# NUP56 (Nucleoporin NUP56), Chaetomium thermophilum

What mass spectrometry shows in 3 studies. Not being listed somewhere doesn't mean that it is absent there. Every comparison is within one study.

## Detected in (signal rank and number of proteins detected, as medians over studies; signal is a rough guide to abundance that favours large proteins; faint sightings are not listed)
cultured cells | #1300 of 5000 (1 study)
mycelium | #1300 of 3700 (1 study)

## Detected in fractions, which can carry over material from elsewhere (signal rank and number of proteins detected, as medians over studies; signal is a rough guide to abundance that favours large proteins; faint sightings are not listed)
cultured cells, high-molecular-weight SEC fractions | #520 of 3000 (1 study)